bis-gamma-Glutamylcystine

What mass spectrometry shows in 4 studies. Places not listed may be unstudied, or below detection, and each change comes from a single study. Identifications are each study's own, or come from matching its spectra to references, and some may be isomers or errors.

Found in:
• pluripotent stem cells (Homo sapiens)  1 study
• induced neurons (Homo sapiens)  1 study
• blood (Homo sapiens)  1 study
• glioblastoma neurospheres (Mus musculus)  1 study
• hippocampus (Mus musculus)  1 study